Phosphomannomutase (xanA) in Pseudomonas putida

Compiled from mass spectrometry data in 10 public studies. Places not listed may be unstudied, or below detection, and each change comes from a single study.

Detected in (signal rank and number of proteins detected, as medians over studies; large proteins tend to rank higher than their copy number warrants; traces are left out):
- cultured cells  #990 of 1900 (10 studies, middle half 860 to 1000)

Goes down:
- fleQ deletion vs parent strain [engineered Pseudomonas putida KT2440 strain 2162 cells]: 2.3-fold (n=4)
- gacA deletion vs parent strain [engineered Pseudomonas putida KT2440 strain 2162 cells]: 4.5-fold (n=4)
- acetate vs glucose as carbon source [Pseudomonas putida KT2440 wild-type strain cultures]: 3.7-fold (n=3)
- 24 h vs 8 h in deepwell plates [Pseudomonas putida KT2440 engineered strain 2595]: 1.9-fold (n=3)
- 48 h vs 8 h in deepwell plates [Pseudomonas putida KT2440 engineered strain 2595]: 2.1-fold (n=3)
- 48 h vs 8 h in tubes [Pseudomonas putida KT2440 engineered strain 2595]: 3.3-fold (n=3)
- gacA E197K and fabB L77P double mutant vs parental strain, both grown in 100 mM acetate [genome-reduced Pseudomonas putida KT2440 SEM1.4 cells grown on acetate minimal medium]: 2.9-fold (n=4)